== UBN1 – Ubinuclein-1, Homo sapiens [Q9NPG3] ==

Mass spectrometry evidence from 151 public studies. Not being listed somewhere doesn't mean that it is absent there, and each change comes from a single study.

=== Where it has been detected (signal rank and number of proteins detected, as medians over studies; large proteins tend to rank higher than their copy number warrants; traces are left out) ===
  D283 Med cells: #1500 of 9600 (1 study)
  NCI-H929 cells: #2000 of 8500 (1 study)
  RC-K8 cells: #2100 of 7800 (1 study)
  JJN-3 cells: #2500 of 8400 (1 study)
  iPSC-derived astrocytes (Homo sapiens with JC polyomavirus): #2400 of 7600 (1 study)
  CD4+ T cells: #2500 of 7700 (1 study)
  Merkel cell carcinoma xenograft tumor (Homo sapiens with Mus musculus): #3100 of 11000 (1 study)
  OCI-Ly1 cells: #3200 of 7900 (1 study)
  cancer cell lines: #3100 of 7300 (1 study)
  HEK293T cells (Homo sapiens with Severe acute respiratory syndrome coronavirus 2): #2700 of 5200 (1 study)
  CD34+ hematopoietic stem/progenitor cells: #3200 of 7000 (1 study)
  MAST109 cells: #3600 of 8700 (1 study)
  THP-1 cells: #3000 of 6000 (2 studies, 2900 to 3200)
  SK-MEL-28 cells: #4100 of 11000 (1 study)
  NALM-6 cells: #3700 of 8100 (1 study)
  HFFF-TERT fibroblasts (Homo sapiens with Human betaherpesvirus 5): #3700 of 7800 (1 study)
  Flp-In T-REx 293 cells: #3800 of 8300 (1 study)
  MCF7 cells: #3800 of 8200 (4 studies, 1500 to 5900)
  MM.1S cells: #3800 of 8300 (1 study)
  mesenchymal stem cells: #3600 of 7200 (2 studies, 3000 to 4200)
  valve interstitial cells: #3700 of 7600 (1 study)
  renal proximal tubular epithelial cells: #3700 of 7500 (1 study)
  Mast97 cells: #4000 of 8700 (1 study)
  LM2 cells: #3700 of 7400 (1 study)
  renal proximal tubular epithelial cells (Homo sapiens with BK polyomavirus): #3800 of 7500 (1 study)
  SEM cells: #4000 of 8100 (1 study)
  ARPE-19 cells: #4000 of 8300 (1 study)
  HEK293T cells: #4000 of 8100 (8 studies, middle half 2900 to 5400)
  Jurkat cells: #4000 of 7700 (3 studies, 2600 to 4900)
  Huh7 cells: #4000 of 7600 (3 studies, 3900 to 6200)
  MD55A3 cells: #4000 of 7700 (1 study)
  pericytes (Homo sapiens with Severe acute respiratory syndrome coronavirus 2): #3700 of 6500 (1 study)
  SH-SY5Y cells: #4400 of 9000 (2 studies, 4300 to 4600)
  PANC-1 cells: #4300 of 8400 (1 study)
  HFFF-TERT fibroblasts (Homo sapiens with human cytomegalovirus): #4000 of 7300 (1 study)
  VCaP cells: #3900 of 7100 (1 study)
  T2 cells: #3200 of 4700 (1 study)
  2-cell embryo: #3700 of 6100 (1 study)
  urothelial cells: #4100 of 7500 (1 study)
  Huh7 cells (Homo sapiens with Severe acute respiratory syndrome coronavirus 2): #4100 of 7600 (1 study)
  T-ALL cells: #4100 of 7500 (1 study)
  KBM-7 cells: #4200 of 7500 (1 study)
  BT-20 cells: #4300 of 8100 (1 study)
  pericytes (Homo sapiens with Human immunodeficiency virus 1 with Severe acute respiratory syndrome coronavirus 2): #3900 of 6500 (1 study)
  HaCaT cells: #3700 of 5800 (1 study)
  urothelial cells (Homo sapiens with BK polyomavirus): #4200 of 7500 (1 study)
  Ramos cells: #4000 of 6800 (1 study)
  Huh7 cells (Homo sapiens with MERS coronavirus): #4100 of 6900 (1 study)
  kidney tubular epithelial cells: #4700 of 9200 (1 study)
  HL-60 cells: #3800 of 5900 (1 study)
  KCNR cells: #4600 of 8700 (1 study)
  A549 cells (Homo sapiens with Influenza A virus): #4600 of 8600 (1 study)
  HaCaT cells (Homo sapiens with Human alphaherpesvirus 1): #3800 of 5800 (1 study)
  293T cells: #4400 of 7600 (1 study)
  HAP1 cells: #4300 of 7100 (3 studies, 4200 to 4600)
  K562 cells: #4400 of 7500 (10 studies, middle half 3800 to 4600)
  fibroblasts (Homo sapiens with Human betaherpesvirus 5): #4200 of 6900 (1 study)
  293T cells (Homo sapiens with Severe acute respiratory syndrome coronavirus 2): #4500 of 7600 (1 study)
  TEX cells: #4200 of 6800 (1 study)
  SUM159PT cells: #4200 of 6800 (2 studies, 3900 to 4600)
  MOLT-4 cells: #4000 of 6100 (1 study)
  SW1990 cells: #4300 of 7000 (1 study)
  HEK293 cells: #4600 of 7900 (4 studies, 4000 to 6100)
  Calu-3 cells: #4400 of 7400 (1 study)
  22Rv1 cells: #4500 of 7300 (1 study)
  pericytes: #4200 of 6500 (1 study)
  HT-29 cells: #4800 of 8300 (2 studies, 2800 to 6800)
  GP2d cells: #4300 of 6700 (1 study)
  giant cell tumor of bone cells: #4500 of 7000 (1 study)
  bone marrow mesenchymal stem cells: #4500 of 7100 (1 study)
  HT-1080 cells: #5000 of 8500 (2 studies, 4600 to 5300)
  osteosarcoma cells: #4600 of 7100 (1 study)
  HepG2 cells: #4800 of 7700 (2 studies, 4300 to 5300)
  LNCaP AI cells: #4500 of 6700 (1 study)
  A549 cells: #4900 of 8000 (3 studies, 4800 to 5600)
  Ishikawa cells: #4500 of 6800 (1 study)
  MDA-MB-231 cells: #5400 of 9500 (2 studies, 5000 to 5700)
  embryonic stem cells: #5300 of 9200 (2 studies, 4900 to 5700)
  SNU-C5 cells (Homo sapiens with Escherichia coli): #5300 of 9100 (1 study)
  U2OS cells: #4900 of 8000 (3 studies, 2500 to 6900)
  fibroblasts: #4800 of 7600 (1 study)
  LS180 cells: #5800 of 11000 (1 study)
  MV4-11 cells: #4800 of 7400 (3 studies, 1700 to 6600)
  SNU-C5 cells: #5100 of 8000 (1 study)
  OPM-2 cells: #5100 of 8100 (1 study)
  TIG-3 cells: #4700 of 6700 (1 study)
  SW620 cells: #4700 of 6800 (1 study)
  embryoid bodies: #5700 of 9500 (1 study)
  Calu-3 cells (Homo sapiens with Severe acute respiratory syndrome coronavirus 2): #5000 of 7400 (2 studies)
  osteoblasts: #4900 of 7100 (1 study)
  hTERT RPE-1 cells: #4900 of 7100 (1 study)
  THP-1 macrophages: #4900 of 7100 (1 study)
  OV231 cells: #5000 of 7200 (1 study)
  induced pluripotent stem cells: #5500 of 8500 (2 studies, 5000 to 6000)
  ovarian tumor: #5700 of 8900 (1 study)
  lentoid bodies: #5800 of 8700 (1 study)
  A375 cells: #5900 of 9000 (1 study)
  HCT116 cells: #6500 of 11000 (1 study)
  iPSC-derived neural cells: #5700 of 8300 (1 study)
  PSN1 cells: #5900 of 8900 (1 study)
  foreskin fibroblasts: #6200 of 9000 (1 study)
  prostate cancer cells: #6500 of 9600 (1 study)
  1321N1 cells: #7000 of 11000 (1 study)
  iPSC-derived cardiomyocytes: #7400 of 11000 (1 study)

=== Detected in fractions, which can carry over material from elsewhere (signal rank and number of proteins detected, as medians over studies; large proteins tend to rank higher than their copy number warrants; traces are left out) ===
  Huh7 cells, nucleus: #770 of 4200 (1 study)
  HEK293F cells, nucleus: #1200 of 5100 (1 study)

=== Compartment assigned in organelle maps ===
  nucleus: NCI-H2009 cells, NCI-H727 cells, HEK293 cells, iNeurons
  nucleus, including nucleolus: HCC827 cells, MCF7 cells, NCI-H322 cells, U251 cells

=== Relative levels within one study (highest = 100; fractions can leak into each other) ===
  LCC2 cells 100, HCC1569 cells 98, SK-BR-3 cells 79, HCC70 cells 76, down to HCC1187 cells 52
  MDA-MB-453 cells 100, HCC1599 cells 72, BT-549 cells 58, HCC2157 cells 52, down to MDA-MB-468 cells 26
  HT-29 cells 100, induced pluripotent stem cells 32, RKO cells 20
  Jurkat cells 100, CAL-33 cells 64, HEK293T cells 60, SK-N-AS cells 47
  U2OS cells 100, RPE1 cells 82, HEK293T cells 68, HCT116 cells 42

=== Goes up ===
  doxycycline-induced EWSR1-FLI1 knockdown vs untreated [human CHLA-10 Ewing sarcoma cells with doxycycline-inducible EWSR1-FLI1 shRNA]: 2.1x (n=3)
  chronic heat stress 39 °C for 1 day vs 37 °C, wild type [human HEK293T cells]: 2.3x (n=3)
  chronic heat stress 39 °C for 4 days vs 37 °C, wild type [human HEK293T cells]: 2.1x (n=3)
  day 4 vs day 0 of neuronal differentiation [H9 human embryonic stem cells differentiating into induced neurons by NGN2 induction]: 1.3x (n=2)
  day 6 vs day 0 of neuronal differentiation [H9 human embryonic stem cells differentiating into induced neurons by NGN2 induction]: 1.4x (n=2)
  day 8 vs day 0 of neuronal differentiation [H9 human embryonic stem cells differentiating into induced neurons by NGN2 induction]: 1.4x (n=2)
  day 10 vs day 0 of neuronal differentiation [H9 human embryonic stem cells differentiating into induced neurons by NGN2 induction]: 1.5x (n=2)
  day 12 vs day 0 of neuronal differentiation [H9 human embryonic stem cells differentiating into induced neurons by NGN2 induction]: 1.7x (n=2)
  day 7 of neuronal differentiation vs undifferentiated iPSCs [human KOLF2.1J iPSCs differentiated into neurons in culture]: 1.6x (n=5)
  day 28 of neuronal differentiation vs undifferentiated iPSCs [human KOLF2.1J iPSCs differentiated into neurons in culture]: 2.7x (n=5)
  day 9 of differentiation vs day 0 iPSCs [human Ff-I01 iPSCs differentiated into hepatocyte-like cells in 2D culture]: 1.7x (n=3)
  day 11 of differentiation vs day 0 iPSCs [human Ff-I01 iPSCs differentiated into hepatocyte-like cells in 2D culture]: 2.2x (n=3)
  day 13 of differentiation vs day 0 iPSCs [human Ff-I01 iPSCs differentiated into hepatocyte-like cells in 2D culture]: 2.2x (n=3)
  day 17 of differentiation vs day 0 iPSCs [human Ff-I01 iPSCs differentiated into hepatocyte-like cells in 2D culture]: 3.1x (n=2)
  day 21 of differentiation vs day 0 iPSCs [human Ff-I01 iPSCs differentiated into hepatocyte-like cells in 2D culture]: 2x (n=3)
  2% DMSO vs N2B27 medium without DMSO [human naive pluripotent stem cells differentiated in 2D culture toward trophectoderm]: 1.6x
  temozolomide for 6 days vs untreated [human U251 glioblastoma cells under continuous temozolomide treatment]: 1.9x (n=5)

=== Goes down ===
  SARS-CoV-2 infection (24 h) vs mock [human Calu-3 cells]: 1.4x (n=3)
  doxycycline-induced EWSR1-ERG knockdown vs untreated [human CHLA-25 Ewing sarcoma cells with doxycycline-inducible EWSR1-ERG shRNA]: 3.4x (n=3)
  doxycycline-induced EWSR1-ERG knockdown vs untreated [human EW-3 Ewing sarcoma cells with doxycycline-inducible EWSR1-ERG shRNA]: 1.5x (n=3)
  gefitinib-resistant HCC827/GR vs parental HCC827 [human HCC827 lung adenocarcinoma cells]: 1.7x (n=3)
  CB039 (24 h) vs DMSO [human HCT-116 colon cancer cells]: 2.7x (n=4)
  CB093 (24 h) vs DMSO [human HCT-116 colon cancer cells]: 3.4x (n=4)
  COX6B1 knockout vs wild type [human HEK293 cells]: quantified only in Wild type (n=3)
  hypoxia (1% O2, 1 week) vs normoxia (21% O2) [human HEK293 wild-type cells]: 1.9x (n=3)
  Inflachromene (5 days) vs untreated [proliferative early-passage human IMR90 lung fibroblasts]: 2x (n=3)
  DMAG-17 (3 days) vs untreated [proliferative early-passage human IMR90 lung fibroblasts]: 1.6x (n=3)
  iPSC 201B7 vs parental dermal fibroblasts [human induced pluripotent stem cells 201B7 vs human dermal fibroblasts HDF1388 in culture]: 2.5x (n=3)
  heat shock (0 h recovery) vs mock shock [NP-40-soluble proteins of human K562 cells]: 1.5x (n=3)
  imatinib-resistant ImR vs parental K562, both drug-free [human K562 chronic myeloid leukemia cells and their imatinib-resistant derivative ImR]: 1.3x (n=4)
  STARD7 shRNA knockdown vs control shRNA [human MCF7 breast cancer cells]: 1.6x (n=3)
  compound T (48 h) vs DMSO [human NCI-H660 cells]: 1.9x (n=3)
  doxycycline-induced CDS2 knockout vs DMSO vehicle [human OMM2.5 uveal melanoma cells expressing Cas9 with a doxycycline-inducible CDS2 sgRNA]: 1.4x (n=3)
  5 uM brequinar (7 days) vs DMSO [human PaTu-8902 pancreatic cancer cells]: 1.6x (n=3)
  day 3 vs day 0 of neuronal induction, 2D culture [human ReNcell neural stem cells differentiated into neurons]: 1.5x (n=2)
  day 8 vs day 0 of neuronal induction, 2D culture [human ReNcell neural stem cells differentiated into neurons]: 1.6x (n=2)
  day 18 vs day 0 of neuronal induction, 2D culture [human ReNcell neural stem cells differentiated into neurons]: 1.8x (n=2)
  MVA infection (12 h) vs mock-infected (12 h) [PMA-differentiated human THP-1 macrophages]: 1.5x (n=2)
  MVA infection with cytosine arabinoside (12 h) vs mock-infected (12 h) [PMA-differentiated human THP-1 macrophages]: 1.4x (n=2)

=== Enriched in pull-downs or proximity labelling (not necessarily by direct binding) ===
  anti-SND1 pull-down vs IgG, SARS-CoV-2 infected cells [co-immunoprecipitations from human A549-ACE2 cells]: 2.8x (n=2)
  BirA*-TLK2 pull-down vs BirA* alone [streptavidin pull-downs of biotinylated proteins from human AD-293 cells transiently expressing BirA* fusions, grown with biotin]: 9.3x (n=9)
  PU.1 ΔQ-BirA vs NLS-BirA [BirA fusion streptavidin pull-downs from human CTV-1 cells]: 2.6x (n=3)
  BirA*-GR pull-down vs BirA* alone, both with dexamethasone [BioID streptavidin pull-downs of BirA*-GR from human Flp-In T-REx 293 cells vs streptavidin pull-downs of BirA* control from human Flp-In T-REx 293 cells]: quantified only in GR Dex (n=2)
  PSMA4-BirA* pull-down vs BirA* alone [streptavidin pull-downs from human HEK293T (Flp-In T-REx 293) cells with tetracycline-induced expression of the biotin ligase BirA*, grown with biotin]: 2.7x (n=4)
  BioID-Myc-EYA4 pull-down vs BioID-Myc alone [streptavidin pull-downs of biotinylated proteins from human HEK293T cells expressing BioID-Myc constructs]: 3.7x (n=4)
  MAFG miniTurbo pull-down (DMSO) vs NLS-miniTurbo control [streptavidin pull-downs of biotinylated proteins from human HEK293T cells expressing miniTurbo fusions]: quantified only in MAFG DMSO (n=2)
  IRF9-TurboID vs TurboID-GFP, both with IFN-α2 for 20 min [streptavidin pull-downs of biotinylated proteins from human MRC-5/hTERT lung fibroblasts expressing TurboID fusions]: quantified only in IRF9 20 min (n=3)
  IRF9-TurboID vs TurboID-GFP, both with IFN-α2 for 120 min [streptavidin pull-downs of biotinylated proteins from human MRC-5/hTERT lung fibroblasts expressing TurboID fusions]: quantified only in IRF9 120 min (n=3)
  C/EBPα p42-BirA vs BirA alone [neutravidin pull-downs of biotinylated proteins from human NB4 cells expressing BirA ligase]: 4.2x (n=8)
  C/EBPα p30-BirA vs BirA alone [neutravidin pull-downs of biotinylated proteins from human NB4 cells expressing BirA ligase]: 3.7x (n=4)
  TurboID-PML wild type vs TurboID alone [streptavidin pull-downs from human U2OS cell lines stably expressing TurboID constructs]: quantified only in PML WT (n=3)
  TurboID-PML 3MAS mutant vs TurboID alone [streptavidin pull-downs from human U2OS cell lines stably expressing TurboID constructs]: quantified only in PML 3MAS (n=3)
  TurboID-PML wild type vs TurboID alone, both with arsenic trioxide [streptavidin pull-downs from human U2OS cell lines stably expressing TurboID constructs]: quantified only in PML WT ATO (n=3)

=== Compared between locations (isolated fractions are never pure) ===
  nucleus vs cytosol, resting cells [Homo sapiens CD4+ T cells]: 14x higher (n=3)
  nuclear fraction vs cytoplasmic fraction [Homo sapiens HEK293F cells]: quantified only in nucleus input (n=4)
  HT-29 cells vs iPSCs [Homo sapiens]: 3x higher (n=3)

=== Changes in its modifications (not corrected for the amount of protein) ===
  K474 acetylation (Q9NPG3): MS-275 (3 µM, 24 h) vs untreated [human HAP1 cells]: 1.4x lower (n=3)
  K596 acetylation (Q9NPG3): MS-275 (3 µM, 24 h) vs untreated [human HAP1 cells]: 1.8x higher (n=3)
  K705 acetylation (Q9NPG3): MS-275 (3 µM, 24 h) vs untreated [human HAP1 cells]: 1.3x lower (n=3)
  K83 acetylation (Q9NPG3): MS-275 (3 µM, 24 h) vs untreated [human HAP1 cells]: 1.5x lower (n=3)
  S1025 phosphorylation (Q9NPG3): 10% serum (10 min) vs untreated [human BT-474 cells]: 1.6x lower (n=4)
  S1025 phosphorylation (Q9NPG3): 10% serum (10 min) vs untreated [human HaCaT cells]: 32x lower (n=4)
  S173 and/or S175 phosphorylation (Q9NPG3): activation for 6 h vs unstimulated [human Jurkat T cells]: 2x higher (n=3)
  S493 phosphorylation (Q9NPG3): z-VAD-FMK added to carfilzomib vs carfilzomib alone [human MM.1S multiple myeloma cells]: 2.3x lower (n=3)
  S493 phosphorylation (Q9NPG3): USP7 inhibitor (2 h) vs untreated [human retinal pigment epithelial cells]: 1.6x lower (n=3)
  S493 phosphorylation (Q9NPG3): USP7 inhibitor (4 h) vs untreated [human retinal pigment epithelial cells]: 1.6x lower (n=2)
  S493 phosphorylation (Q9NPG3): okadaic acid vs untreated [human retinal pigment epithelial cells]: 1.5x lower (n=3)
  S493 phosphorylation (Q9NPG3): DYRK1B-SFB overexpression (doxycycline, 36 h) vs DYRK1B control line [human RPE1 epithelial cells]: 1.6x lower (n=2)
  S493 phosphorylation (Q9NPG3): 4 days vs 0 min of differentiation [human pluripotent stem cells differentiating into cerebral organoids]: 1.8x lower (n=4)
  S722 phosphorylation (Q9NPG3): additional 10% serum (10 min) vs untreated [human SU-DHL-4 cells]: 9x lower (n=4)
  S821 phosphorylation (Q9NPG3): 30 min anti-IgM stimulation vs unstimulated, both with DMSO solvent [human BL-2 Burkitt lymphoma cells]: 2.1x lower (n=2)
  S821 phosphorylation (Q9NPG3): 10% serum (10 min) vs untreated [human BT-474 cells]: 2.3x lower (n=4)
  S821 phosphorylation (Q9NPG3): 10% serum (10 min) vs untreated [human DLD-1 cells]: 3.6x lower (n=4)